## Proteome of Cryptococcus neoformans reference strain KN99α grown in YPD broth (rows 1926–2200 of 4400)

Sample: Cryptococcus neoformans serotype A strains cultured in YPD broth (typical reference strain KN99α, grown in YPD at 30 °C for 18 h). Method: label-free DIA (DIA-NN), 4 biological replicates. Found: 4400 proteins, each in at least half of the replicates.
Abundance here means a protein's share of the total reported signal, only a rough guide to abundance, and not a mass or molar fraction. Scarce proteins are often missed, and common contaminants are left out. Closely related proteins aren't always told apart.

CNAG_01187 (Ribosome production factor 2 homolog): 48 ppm; CNAG_07353 (26S proteasome non-ATPase regulatory subunit 9): 48 ppm; CNAG_03262 (Inositol-1-monophosphatase): 48 ppm; CNAG_03962 (DNA replication licensing factor MCM6): 48 ppm; CNAG_04117 (WD40 repeat-like protein): 48 ppm; CNAG_05477 (Protein disulfide-isomerase): 48 ppm; CNAG_03081 (ATP-dependent RNA helicase): 47 ppm; CNAG_04540 (Translocation protein SEC62): 47 ppm; CNAG_01867 (Mitochondrial division protein 1): 47 ppm; CNAG_01974 (Ribosomal protein): 47 ppm; CNAG_01103 (Splicing factor 3A subunit 2): 47 ppm.
CNAG_01794 (2-hydroxyacid dehydrogenase): 47 ppm; CNAG_06739 (Dethiobiotin synthase): 47 ppm; CNAG_05723 (Alcohol dehydrogenase): 47 ppm; CNAG_01471 (Mitochondrial protein): 47 ppm; CNAG_01108 (Allantoicase): 47 ppm; CNAG_01732 (Nuclear protein localization protein 4): 47 ppm; CNAG_01104 (Ribosomal RNA-processing protein 8): 47 ppm; CNAG_05513 (Septum-promoting GTP-binding protein 1): 47 ppm; CNAG_05504 (GDSL Lipase/Acylhydrolase): 47 ppm; CNAG_03572 (Opsin 1): 47 ppm; CNAG_07904 (DNA polymerase epsilon subunit D): 47 ppm.
CNAG_01902 (General transcriptional repressor): 47 ppm; CNAG_06896 (Cytoplasmic protein): 47 ppm; CNAG_05894 (Dynein heavy chain, cytoplasmic): 47 ppm; CNAG_05898 (precorrin-2 dehydrogenase): 47 ppm; CNAG_03399 (SIT4-associating protein/190): 47 ppm; TRM5 (tRNA (guanine(37)-N1)-methyltransferase): 47 ppm; CNAG_01058 (Nitric oxide synthase-interacting protein): 47 ppm; CNAG_04505 (Guanine nucleotide-binding protein subunit alpha): 47 ppm; CNAG_04817 (BolA protein): 47 ppm; CNAG_06215 (Uncharacterized protein): 47 ppm; CNAG_01717 (Cell differentiation protein rcd1): 47 ppm.
CNAG_00304 (Uncharacterized protein): 47 ppm; CNAG_02175 (5'-3' exoribonuclease 1): 46 ppm; CNAG_07878 (Nucleolar complex protein 2): 46 ppm; CNAG_01970 (C3H1-type domain-containing protein): 46 ppm; CNAG_07416 (Exosome complex component RRP41): 46 ppm; CNAG_04631 (Ribitol kinase): 46 ppm; CNAG_05401 (ARM repeat-containing protein): 46 ppm; LHP1 (La RNA-binding domain-containing protein LHP1): 46 ppm; ND4 (NADH-ubiquinone oxidoreductase chain 4): 46 ppm; CNAG_06190 (N-acetylglucosamine-6-phosphate deacetylase): 46 ppm; CNAG_00972 (Casein kinase substrate phosphoprotein PP28 domain-containing protein): 46 ppm.
CNAG_03567 (non-specific serine/threonine protein kinase): 46 ppm; CNAG_03902 (Transcriptional regulatory protein): 46 ppm; CNAG_05797 (5'-3' exoribonuclease): 46 ppm; CNAG_06497 (Microsomal epoxide hydrolase): 46 ppm; CNAG_05363 (Pre-mRNA-splicing factor SYF2): 46 ppm; CNAG_01146 (U3 small nucleolar RNA-associated protein 22): 46 ppm; DNJ1 (Tetratricopeptide repeat and J domain-containing co-chaperone DNJ1): 46 ppm; CNAG_00717 (CUE domain-containing protein): 46 ppm; CNAG_03886 (ELYS-like domain-containing protein): 46 ppm; CNAG_06009 (Cyclohydrolase): 45 ppm; CNAG_01007 (C2 domain-containing protein): 45 ppm.
CNAG_02587 (alpha-L-rhamnosidase): 45 ppm; CNAG_00448 (V-type proton ATPase subunit): 45 ppm; CNAG_06333 (Replication factor C subunit 3/5): 45 ppm; CNAG_03820 (Nucleolar protein 14): 45 ppm; CNAG_03497 (Trafficking protein particle complex subunit BET3): 45 ppm; CNAG_02088 (Alcohol acetyltransferase): 45 ppm; CNAG_07308 (Uncharacterized protein): 45 ppm; CNAG_05101 (U3 small nucleolar RNA-associated protein 12): 45 ppm; CNAG_06272 (Arginase): 45 ppm; CNAG_03287 (Golgi SNAP receptor complex member 1): 44 ppm; CNAG_06078 (Phytoene synthase): 44 ppm.
CNAG_07979 (No apical meristem-associated C-terminal domain-containing protein): 44 ppm; CNAG_04340 (RRM domain-containing protein): 44 ppm; CNAG_01373 (Septin ring protein): 44 ppm; CNAG_01298 (Lysophospholipase NTE1): 44 ppm; CNAG_01778 (Mitochondrial carrier protein): 44 ppm; CNAG_00502 (Large subunit ribosomal protein L35): 44 ppm; CNAG_01510 (Nucleoporin POM152): 44 ppm; CNAG_00073 (Nuclear mRNA splicing protein): 44 ppm; CNAG_04375 ((2E,6E)-farnesyl diphosphate synthase): 44 ppm; CNAG_00710 (Glutamine synthetase): 44 ppm; CNAG_07554 (Capsular associated protein): 44 ppm.
AFR1 (ABC multidrug transporter AFR1): 44 ppm; CNAG_06631 (Myosin heavy chain): 44 ppm; CNAG_03839 (CCR4-NOT transcription complex subunit 4): 44 ppm; CNAG_02535 (DUF292-domain-containing protein): 44 ppm; CNAG_04151 (Oxysterol-binding protein): 44 ppm; CNAG_05196 (Nuclear cap-binding protein subunit 2): 44 ppm; CNAG_02449 (Long-chain fatty acid CoA ligase): 44 ppm; CNAG_01345 (Small subunit ribosomal protein S2): 44 ppm; CNAG_00822 (Ribosome assembly protein SQT1): 44 ppm; CNAG_05645 (COP9 signalosome complex subunit 3): 44 ppm; CNAG_03761 (mRNA 3'-end-processing protein RNA14): 44 ppm.
CNAG_03942 (THO complex subunit 2): 44 ppm; CNAG_01553 (CORD and CS domain-containing protein): 44 ppm; CNAG_01362 (Cell cycle control protein cwf19): 44 ppm; CNAG_02393 (SH3 domain-containing protein): 44 ppm; CNAG_06471 (Small subunit ribosomal protein S12): 44 ppm; CNAG_04588 (Transcription activator of gluconeogenesis ERT1): 43 ppm; CNAG_01634 (Large subunit GTPase 1): 43 ppm; CNAG_03017 (Transcription initiation factor TFIIF subunit alpha): 43 ppm; CNAG_04258 (Arf/Sar family protein): 43 ppm; CNAG_04364 (dolichyl-diphosphooligosaccharide--protein glycotransferase): 43 ppm; CNAG_03448 (Translation initiation factor eIF2B subunit delta): 43 ppm.
CNAG_02937 (Translocation protein SEC63): 43 ppm; CNAG_05146 (DNA-directed RNA polymerase subunit): 43 ppm; CNAG_03064 (Nucleolar protein 16): 43 ppm; CNAG_03389 (Alpha-ketoglutarate catabolism dioxygenase): 43 ppm; CNAG_03681 (Peptidylprolyl isomerase domain and WD-repeat protein 1): 43 ppm; CNAG_00766 (Uncharacterized protein): 43 ppm; CNAG_03290 (STE/STE20/YSK protein kinase): 43 ppm; TSR3 (18S rRNA aminocarboxypropyltransferase): 42 ppm; CNAG_00458 (Transcriptional regulatory protein RXT2 N-terminal domain-containing protein): 42 ppm; yap1 (AP-1-like transcription factor yap1): 42 ppm; CNAG_05250 (Telomere maintenance protein): 42 ppm.
CNAG_05896 (Ubiquitin-activating enzyme E1-like): 42 ppm; CNAG_00182 (Vacuolar protein sorting-associated protein 29): 42 ppm; CNAG_03738 (Pantetheine-phosphate adenylyltransferase): 42 ppm; CNAG_01647 (Translocation protein SEC66): 42 ppm; CNAG_01587 (RNA polymerase-associated protein LEO1): 42 ppm; CNAG_00337 (Uncharacterized protein): 42 ppm; CNAG_02459 (Atypical/ABC1/ABC1-A protein kinase): 42 ppm; CNAG_02798 (HAD-like protein): 42 ppm; CNAG_02097 (UBX domain-containing protein): 42 ppm; CNAG_03919 (Succinate dehydrogenase assembly factor 3): 42 ppm; CNAG_02121 (C2 domain-containing protein): 42 ppm.
CNAG_03841 (Nitrogen regulatory protein areA GATA-like domain-containing protein): 42 ppm; CNAG_04720 (GTPase activating protein): 42 ppm; CNAG_07622 (COP9 signalosome complex subunit 1): 42 ppm; CNAG_05389 (sphinganine-1-phosphate aldolase): 42 ppm; CNAG_02977 (Metal resistance protein ycf1): 42 ppm; CNAG_03946 (Galactokinase): 42 ppm; CNAG_00999 (TIGR00297 family protein): 42 ppm; CNAG_07377 (Transformation/transcription domain-associated protein): 42 ppm; CNAG_02996 (Flavoprotein oxygenase): 42 ppm; CNAG_07535 (Small subunit ribosomal protein S16): 42 ppm; CNAG_02316 (RNase III domain-containing protein): 42 ppm.
CNAG_01704 (Mechanosensitive ion channel protein): 42 ppm; CNAG_04734 (Mitochondrial ornithine carrier protein): 42 ppm; CNAG_07342 (Cytoplasmic protein): 42 ppm; CNAG_01791 (Ribosome production factor 1): 42 ppm; CNAG_03626 (Actin cross-linking protein): 42 ppm; CNAG_02547 (Nuclear pore complex protein Nup205): 42 ppm; CNAG_05629 (Endoribonuclease YSH1): 42 ppm; CNAG_07884 (37S ribosomal protein S35, mitochondrial): 42 ppm; CNAG_01159 (Pre-mRNA-splicing factor SLU7): 42 ppm; CNAG_07631 (CBM21 domain-containing protein): 42 ppm; CNAG_06486 (Uncharacterized protein): 41 ppm.
CNAG_07164 (Phospholipid scramblase): 41 ppm; CNAG_05219 (Uncharacterized protein): 41 ppm; CNAG_05858 (Small ribosomal subunit protein mS41): 41 ppm; MCM7 (DNA replication licensing factor MCM7): 41 ppm; CNAG_00707 (Protein SYM1): 41 ppm; CNAG_01251 (HECT-type E3 ubiquitin transferase): 41 ppm; CNAG_03631 (Integral membrane protein): 41 ppm; CNAG_00135 (Cyclophilin): 41 ppm; CNAG_00190 (Endoplasmic reticulum protein): 41 ppm; CNAG_02859 (NADH kinase): 41 ppm; CNAG_05390 (Uncharacterized protein): 41 ppm.
CNAG_01817 (Signal recognition particle receptor subunit alpha): 41 ppm; CNAG_00897 (Glucosidase): 41 ppm; CNAG_05193 (Endoplasmic reticulum-Golgi intermediate compartment protein 2): 41 ppm; CNAG_01482 (Solute carrier family 25 (Mitochondrial phosphate transporter), member 23/24/25/41): 41 ppm; CNAG_02442 (PITH domain-containing protein): 41 ppm; CNAG_02394 (Coenzyme Q-binding protein COQ10 START domain-containing protein): 41 ppm; CNAG_04267 (Mitochondrial genome maintenance protein MGM101): 41 ppm; CNAG_02745 (RNase III domain-containing protein): 41 ppm; CNAG_01337 (WD-repeat protein): 41 ppm; CNAG_04453 (Inositolphosphorylceramide synthase): 41 ppm; CNAG_05507 (Small subunit ribosomal protein S8): 40 ppm.
CNAG_00577 (WIBG Mago-binding domain-containing protein): 40 ppm; CNAG_00688 (Thioesterase domain-containing protein): 40 ppm; CNAG_03634 (DNA-directed RNA polymerase I subunit RPA49): 40 ppm; CNAG_03527 (RING-type E3 ubiquitin transferase): 40 ppm; CNAG_04794 (Spermine transporter): 40 ppm; CNAG_05875 (Holocytochrome c-type synthase): 40 ppm; CNAG_02983 (Proteophosphoglycan ppg4): 40 ppm; CNAG_04315 (PHD-type domain-containing protein): 40 ppm; CNAG_05855 (Uncharacterized protein): 40 ppm; CNAG_01708 (GATA-type domain-containing protein): 40 ppm; CNAG_01637 (COPII-coated vesicle component Erv46): 40 ppm.
CNAG_03372 (BRO domain-containing protein 1): 40 ppm; CNAG_06441 (isoleucine--tRNA ligase): 40 ppm; CNAG_01575 (ATP-binding cassette transporter): 40 ppm; CNAG_00288 (Oligoribonuclease): 40 ppm; CNAG_07607 (Chaperone regulator): 40 ppm; CNAG_05035 (NADPH:adrenodoxin oxidoreductase, mitochondrial): 40 ppm; CNAG_04447 (Methyltransferase type 11 domain-containing protein): 40 ppm; CNAG_04713 (Citrate lyase subunit beta-like protein): 40 ppm; CNAG_00007 (Methionine-tRNA ligase): 40 ppm; CNAG_01317 (BHLH domain-containing protein): 40 ppm; CNAG_05181 (White collar 1 protein): 40 ppm.
CNAG_02080 (GATA-type domain-containing protein): 40 ppm; CNAG_02092 (Protein EFR3): 40 ppm; CNAG_01687 (non-specific serine/threonine protein kinase): 40 ppm; CNAG_01834 (Tudor domain-containing protein): 39 ppm; CNAG_01422 (Endoplasmic reticulum protein): 39 ppm; CNAG_01949 (L-arabinitol 4-dehydrogenase): 39 ppm; CNAG_02350 (Uncharacterized protein): 39 ppm; CNAG_06526 (HNH nuclease domain-containing protein): 39 ppm; CNAG_05511 (ATPase): 39 ppm; CNAG_04862 (glutamate synthase (NADH)): 39 ppm; CNAG_05579 (RNA-binding protein): 39 ppm.
CNAG_06229 (Uncharacterized protein): 39 ppm; CNAG_02298 (Niemann-Pick C1 protein): 39 ppm; CNAG_01863 (ATP-dependent helicase STH1/SNF2): 39 ppm; CNAG_04334 (Translational machinery component): 39 ppm; CNAG_03563 (aspartate--tRNA ligase): 39 ppm; CNAG_03300 (Ribosomal RNA-processing protein 1): 39 ppm; CNAG_02718 (NAD binding dehydrogenase): 39 ppm; CNAG_00916 (Transcription factor): 39 ppm; CNAG_03096 (UDP-glucose 4-epimerase): 39 ppm; CNAG_00968 (Fe2OG dioxygenase domain-containing protein): 39 ppm; CNAG_02877 (Zn(2)-C6 fungal-type domain-containing protein): 39 ppm.
CNAG_02696 (Exocyst protein): 39 ppm; CNAG_06051 (Galactokinase): 39 ppm; CNAG_06534 (3-hydroxy-3-methylglutaryl coenzyme A reductase): 39 ppm; CNAG_03921 (Uncharacterized protein): 39 ppm; CNAG_06772 (Nucleoporin SEH1): 39 ppm; CNAG_06459 (Vacuolar membrane protein): 39 ppm; CNAG_06277 (Ribosomal RNA-processing protein 12): 39 ppm; CNAG_01412 (phosphatidate phosphatase): 39 ppm; CNAG_03645 (NET1-associated nuclear protein 1 (U3 small nucleolar RNA-associated protein 17)): 39 ppm; CNAG_06741 (ATP-dependent RNA helicase DBP10): 39 ppm; CNAG_04230 (Hydroxyethylthiazole kinase): 39 ppm.
CNAG_04438 (Mini-chromosome maintenance complex-binding protein): 39 ppm; CNAG_03528 (AP-2 complex subunit alpha): 39 ppm; CNAG_01810 (DNA-directed RNA polymerase subunit): 39 ppm; CNAG_02280 (PRKR-interacting protein 1): 39 ppm; CNAG_01057 (COP9 signalosome complex subunit 2): 39 ppm; CNAG_02325 (Mitochondrial protein): 39 ppm; CNAG_05970 (non-specific serine/threonine protein kinase): 38 ppm; CNAG_01376 (Stress response protein NST1): 38 ppm; CNAG_05608 (Uncharacterized protein): 38 ppm; CNAG_06687 (Pericentrin/AKAP-450 centrosomal targeting domain-containing protein): 38 ppm; CNAG_00107 (Calcium uniporter protein, mitochondrial): 38 ppm.
CNAG_06613 (Endoplasmic reticulum protein): 38 ppm; CNAG_06680 (COP9 signalosome complex subunit 6): 38 ppm; CNAG_07679 (Transcription elongation factor): 38 ppm; CNAG_07775 (DUF1769-domain-containing protein): 38 ppm; CNAG_01432 (Ribosome assembly protein 4): 38 ppm; CNAG_06380 (Transcription initiation factor TFIIA large subunit): 38 ppm; CNAG_02854 (thioredoxin-dependent peroxiredoxin): 38 ppm; CNAG_01812 (Ribosome biogenesis protein RLP24): 38 ppm; CNAG_05880 (Early meiotic induction protein 1): 38 ppm; LIA1 (Deoxyhypusine hydroxylase): 38 ppm; CNAG_04148 (NEK protein kinase): 38 ppm.
CNAG_05713 (Elongator complex protein 1): 38 ppm; CNAG_06564 (Clathrin-coated vesicle protein): 38 ppm; CNAG_06201 (Uncharacterized protein): 38 ppm; CNAG_02492 (Peptidyl-prolyl cis-trans isomerase): 38 ppm; CNAG_02197 (Pinin/SDK/MemA protein domain-containing protein): 38 ppm; CNAG_04130 (Zn(2)-C6 fungal-type domain-containing protein): 38 ppm; CNAG_05881 (Mannosyltransferase): 38 ppm; CNAG_00290 (Peptide hydrolase): 38 ppm; CNAG_02953 (Tuberin): 38 ppm; CNAG_07541 (Proteasome assembly chaperone 2): 38 ppm; CNAG_05478 (Charged multivesicular body protein 2A): 38 ppm.
CNAG_07563 (glutamate--tRNA ligase): 37 ppm; CNAG_04838 (FHA domain-containing protein): 37 ppm; CNAG_01039 (Superkiller protein 3): 37 ppm; CNAG_03452 (AFG1 family mitochondrial ATPase): 37 ppm; CNAG_04997 (Cytoplasmic protein): 37 ppm; CNAG_02467 (MMS19 nucleotide excision repair protein): 37 ppm; CNAG_04108 (Protein-serine/threonine kinase): 37 ppm; CNAG_02224 (FIST domain-containing protein): 37 ppm; CNAG_00445 (HMG box domain-containing protein): 37 ppm; CNAG_07800 (Syntaxin-binding protein 1): 37 ppm; CNAG_03628 (Vacuolar protein sorting-associated protein 45): 37 ppm.
CNAG_01053 (Nuclear pore complex protein Nup160): 37 ppm; CNAG_01660 (Translation initiation factor eIF2B subunit alpha): 37 ppm; CNAG_03511 (Transmembrane protein): 37 ppm; SUS1 (Transcription and mRNA export factor SUS1): 37 ppm; CNAG_03155 (ENTH domain-containing protein): 37 ppm; CNAG_03247 (Sterol 3beta-glucosyltransferase): 37 ppm; CNAG_06971 (MYO2): 37 ppm; CNAG_05485 (tRNA (adenine(58)-N(1))-methyltransferase catalytic subunit TRM61): 37 ppm; CNAG_01734 (RNA helicase): 37 ppm; CNAG_01156 (Glycosyl transferase CAP10 domain-containing protein): 37 ppm; CNAG_06927 (peptidylprolyl isomerase): 37 ppm.